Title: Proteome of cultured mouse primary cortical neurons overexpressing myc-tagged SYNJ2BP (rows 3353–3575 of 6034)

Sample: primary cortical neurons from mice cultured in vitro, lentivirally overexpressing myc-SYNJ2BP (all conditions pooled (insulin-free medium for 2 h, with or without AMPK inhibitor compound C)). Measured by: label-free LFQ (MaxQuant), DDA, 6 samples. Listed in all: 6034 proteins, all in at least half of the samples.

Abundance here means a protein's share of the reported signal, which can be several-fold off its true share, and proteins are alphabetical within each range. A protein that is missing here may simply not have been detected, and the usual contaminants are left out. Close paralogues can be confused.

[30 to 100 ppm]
Gene,Description
Abcb8,Mitochondrial potassium channel ATP-binding subunit
Abcf3,ATP-binding cassette sub-family F member 3
Acbd6,Acyl-CoA-binding domain-containing protein 6
Adgrl2,Adhesion G protein-coupled receptor L2
Ago1,Protein argonaute-1
Ahdc1,Transcription factor Gibbin
Ahsa2,Activator of 90 kDa heat shock protein ATPase homolog 2
Akap12,A-kinase anchor protein 12
Ankrd28,Serine/threonine-protein phosphatase 6 regulatory ankyrin repeat subunit A
Apeh,Acylamino-acid-releasing enzyme
Aplp1,Amyloid beta precursor like protein 1
Araf,Serine/threonine-protein kinase A-Raf
Arfgef3,Brefeldin A-inhibited guanine nucleotide-exchange protein 3
Arhgap23,Rho GTPase-activating protein 23
Arhgap29,Rho GTPase-activating protein 29
Arhgap32,Rho GTPase-activating protein 32
Arih1,E3 ubiquitin-protein ligase ARIH1
Arsb,Arylsulfatase B
Asap2,"Arf-GAP with SH3 domain, ANK repeat and PH domain-containing protein 2"
Atad2b,"ATPase family, AAA domain containing 2B"
Atp2b4,Plasma membrane calcium-transporting ATPase 4
Atraid,All-trans retinoic acid-induced differentiation factor
Atxn7l3b,Ataxin-7-like protein 3B
Bag2,BAG family molecular chaperone regulator 2
Bmi1,Polycomb complex protein BMI-1
Bmpr2,Bone morphogenetic protein receptor type-2
Borcs5,BLOC-1-related complex subunit 5
Brcc3,Lys-63-specific deubiquitinase BRCC36
Bsn,Protein bassoon
Btbd8,BTB/POZ domain-containing protein 8
Cacfd1,Calcium channel flower homolog
Cacna2d3,Voltage-dependent calcium channel subunit alpha-2/delta-3
Cc2d1a,Coiled-coil and C2 domain-containing protein 1A
Ccdc22,Coiled-coil domain-containing protein 22
Cdan1,Codanin-1
Cdc26,Anaphase-promoting complex subunit CDC26
Cdkn2aip,CDKN2A-interacting protein
Cfap20,Cilia- and flagella-associated protein 20
Chmp3,Charged multivesicular body protein 3
Clic1,Chloride intracellular channel protein 1
Clip3,CAP-Gly domain-containing linker protein 3
Cln8,Protein CLN8
Clns1a,Methylosome subunit pICln
Cluh,Clustered mitochondria protein homolog
Cnksr2,Connector enhancer of kinase suppressor of ras 2
Cnot10,CCR4-NOT transcription complex subunit 10
Cnot6,CCR4-NOT transcription complex subunit 6
Coq3,"Ubiquinone biosynthesis O-methyltransferase, mitochondrial"
Coq7,"NADPH-dependent 3-demethoxyubiquinone 3-hydroxylase, mitochondrial"
Csdc2,Cold shock domain-containing protein C2
Csrp1,Cysteine and glycine-rich protein 1
Cst3,Cystatin-C
Ctdspl2,CTD small phosphatase-like protein 2
Cttnbp2,Cortactin-binding protein 2
Dab2ip,Disabled homolog 2-interacting protein
Dars2,"Aspartate--tRNA ligase, mitochondrial"
Dcps,m7GpppX diphosphatase
Ddrgk1,DDRGK domain-containing protein 1
Derl2,Derlin-2
Dgkh,Diacylglycerol kinase eta
Dhrs4,Dehydrogenase/reductase SDR family member 4
Dhx29,ATP-dependent RNA helicase DHX29
Dido1,Death-inducer obliterator 1
Dnajc19,Mitochondrial import inner membrane translocase subunit TIM14
Dolpp1,Dolichyldiphosphatase 1
Drap1,Dr1-associated corepressor
Dzip3,E3 ubiquitin-protein ligase DZIP3
Ehmt1,Histone-lysine N-methyltransferase EHMT1
Eif2b1,Translation initiation factor eIF2B subunit alpha
Eif4e2,Eukaryotic translation initiation factor 4E type 2
Eipr1,EARP and GARP complex-interacting protein 1
Elmo1,Engulfment and cell motility protein 1
Epha4,Ephrin type-A receptor 4
Ermp1,Endoplasmic reticulum metallopeptidase 1
Fam20b,Glycosaminoglycan xylosylkinase
Fam89b,Leucine repeat adapter protein 25
Fbxw9,F-box/WD repeat-containing protein 9
Flnb,Filamin-B
Fnta,Protein farnesyltransferase/geranylgeranyltransferase type-1 subunit alpha
Frg1,Protein FRG1
Fyttd1,UAP56-interacting factor
Gabra5,Gamma-aminobutyric acid receptor subunit alpha-5
Gabrg2,Gamma-aminobutyric acid receptor subunit gamma-2
Gak,Cyclin-G-associated kinase
Galk1,Galactokinase
Gbf1,Golgi-specific brefeldin A-resistance guanine nucleotide exchange factor 1
Gipc1,PDZ domain-containing protein GIPC1
Gk,Glycerol kinase
Gm56451,"Predicted gene, 56451"
Gmppa,Mannose-1-phosphate guanylyltransferase regulatory subunit alpha
Gng10,Guanine nucleotide-binding protein G(I)/G(S)/G(O) subunit gamma-10
Golga5,Golgin subfamily A member 5
GOLGA7B,Golgin subfamily A member 7B
Gpaa1,GPI-anchor transamidase component GPAA1
Gramd1a,Protein Aster-A
Grin1,"Glutamate receptor ionotropic, NMDA 1"
Grip1,Glutamate receptor interacting protein 1
Heatr1,HEAT repeat-containing protein 1
Hint3,Adenosine 5'-monophosphoramidase HINT3
Htt,Huntingtin
Ift22,Intraflagellar transport protein 22 homolog
Igf2bp1,Insulin-like growth factor 2 mRNA-binding protein 1
Isyna1,Inositol-3-phosphate synthase 1
Kat7,Histone acetyltransferase KAT7
Kiaa0513,Uncharacterized protein KIAA0513
L2hgdh,"L-2-hydroxyglutarate dehydrogenase, mitochondrial"
Las1l,Ribosomal biogenesis protein LAS1L
Lgals1,Galectin-1
Lias,"Lipoyl synthase, mitochondrial"
Lpgat1,Acyl-CoA:lysophosphatidylglycerol acyltransferase 1
Lypla1,Acyl-protein thioesterase 1
Magi1,"Membrane-associated guanylate kinase, WW and PDZ domain-containing protein 1"
Mapk10,Mitogen-activated protein kinase 10
Mast1,Microtubule-associated serine/threonine-protein kinase 1
Maz,Myc-associated zinc finger protein
Mboat2,Membrane-bound glycerophospholipid O-acyltransferase 2
Mcee,"Methylmalonyl-CoA epimerase, mitochondrial"
Me1,NADP-dependent malic enzyme
Mpped1,Metallophosphoesterase domain-containing protein 1
Mrpl51,Large ribosomal subunit protein mL51
Mrps14,Small ribosomal subunit protein uS14m
Mrps18c,Small ribosomal subunit protein bS18m
Msh6,DNA mismatch repair protein Msh6
Msi1,RNA-binding protein Musashi homolog 1
mt-Nd2,NADH-ubiquinone oxidoreductase chain 2
Myo6,Unconventional myosin-VI
Naa35,"N-alpha-acetyltransferase 35, NatC auxiliary subunit"
Nefl,Neurofilament light polypeptide
Nemf,Ribosome quality control complex subunit NEMF
Nip7,60S ribosome subunit biogenesis protein NIP7 homolog
Noc2l,Nucleolar complex protein 2 homolog
Nol7,U3 small nucleolar RNA-associated protein NOL7
Nol9,Polynucleotide 5'-hydroxyl-kinase NOL9
Nudcd2,NudC domain-containing protein 2
Nudt9,"ADP-ribose pyrophosphatase, mitochondrial"
Nwd2,NACHT and WD repeat domain-containing protein 2
Odr4,Protein odr-4 homolog
Pacc1,Proton-activated chloride channel
Pag1,Phosphoprotein associated with glycosphingolipid-enriched microdomains 1
Pbk,Lymphokine-activated killer T-cell-originated protein kinase
Pcyt1b,Choline-phosphate cytidylyltransferase B
Pde6d,"Retinal rod rhodopsin-sensitive cGMP 3',5'-cyclic phosphodiesterase subunit delta"
Pdpk1,3-phosphoinositide-dependent protein kinase 1
Pex16,Peroxisomal membrane protein PEX16
Phf3,PHD finger protein 3
Phip,PH-interacting protein
Pkn1,Serine/threonine-protein kinase N1
Pnkd,Probable thioesterase PNKD
Pnpt1,"Polyribonucleotide nucleotidyltransferase 1, mitochondrial"
Pom121,Nuclear envelope pore membrane protein POM 121
Ppp1r13b,Apoptosis-stimulating of p53 protein 1
Ppp1r18,Phostensin
Ppp2r2d,Serine/threonine-protein phosphatase 2A 55 kDa regulatory subunit B delta isoform
Ppp6r2,Serine/threonine-protein phosphatase 6 regulatory subunit 2
Prkaa2,5'-AMP-activated protein kinase catalytic subunit alpha-2
Ptgr3,Prostaglandin reductase-3
Ptk7,Inactive tyrosine-protein kinase 7
Ptpra,Receptor-type tyrosine-protein phosphatase alpha
Q91V76,Ester hydrolase C11orf54 homolog
Raf1,RAF proto-oncogene serine/threonine-protein kinase
Rbsn,Rabenosyn-5
Rcor3,REST corepressor 3
Reln,Reelin
Retreg2,Reticulophagy regulator 2
Rhbdd2,Rhomboid domain-containing protein 2
Rhof,Rho-related GTP-binding protein RhoF
Rhot2,Mitochondrial Rho GTPase 2
Ripor1,Rho family-interacting cell polarization regulator 1
Rnf11,RING finger protein 11
Rnf14,E3 ubiquitin-protein ligase RNF14
Rnh1,Ribonuclease inhibitor
Sdf4,45 kDa calcium-binding protein
Sephs1,"Selenide, water dikinase 1"
Slain2,SLAIN motif-containing protein 2
Slc16a2,Monocarboxylate transporter 8
Slc22a23,Solute carrier family 22 member 23
Slc25a23,Mitochondrial adenyl nucleotide antiporter SLC25A23
Slc27a1,Long-chain fatty acid transport protein 1
Slc30a9,"Proton-coupled zinc antiporter SLC30A9, mitochondrial"
Slc33a1,Acetyl-coenzyme A transporter 1
Slc35b2,Adenosine 3'-phospho 5'-phosphosulfate transporter 1
Slc38a7,Sodium-coupled neutral amino acid transporter 7
Slc4a7,Sodium bicarbonate cotransporter 3
Smad1,Mothers against decapentaplegic homolog 1
Snx17,Sorting nexin-17
Spag9,C-Jun-amino-terminal kinase-interacting protein 4
Spock1,Testican-1
Stag1,Cohesin subunit SA-1
Supt4h1b/Supt4h1a,Transcription elongation factor SPT4-B
Surf1,Surfeit locus protein 1
Tbc1d10a,TBC1 domain family member 10A
Tdrd3,Tudor domain-containing protein 3
Tenm3,Teneurin-3
Tenm4,Teneurin-4
Tigar,"Fructose-2,6-bisphosphatase TIGAR"
Tmem222,Transmembrane protein 222
Trappc4,Trafficking protein particle complex subunit 4
Trmt10c,tRNA methyltransferase 10 homolog C
Ttc3,E3 ubiquitin-protein ligase TTC3
Ttc9c,Tetratricopeptide repeat protein 9C
Tubg1/Tubg2,Tubulin gamma-1 chain
Ube2e3/Ube2e1/Ube2e2,Ubiquitin-conjugating enzyme E2 E3
Ubp1,Upstream-binding protein 1
Ubxn6,UBX domain-containing protein 6
Ufl1,E3 UFM1-protein ligase 1
Usp24,Ubiquitin carboxyl-terminal hydrolase 24
Vma12,Vacuolar ATPase assembly protein VMA12
Vps39,Vam6/Vps39-like protein
Vps4b,Vacuolar protein sorting-associated protein 4B
Vps50,Syndetin
Washc4,WASH complex subunit 4
Wdfy3,WD repeat and FYVE domain-containing protein 3
Wdr11,WD repeat-containing protein 11
Wdr33,pre-mRNA 3' end processing protein WDR33
Wdr36,WD repeat domain 36
Wdr6,tRNA (34-2'-O)-methyltransferase regulator WDR6
Xab2,Pre-mRNA-splicing factor SYF1
Zdhhc13,Palmitoyltransferase ZDHHC13
Zmym4,Zinc finger MYM-type protein 4
Zw10,Centromere/kinetochore protein zw10 homolog
Zwint,Outer kinetochore KNL1 complex subunit ZWINT
Zyg11b,Protein zyg-11 homolog B
Zzef1,Zinc finger ZZ-type and EF-hand domain-containing protein 1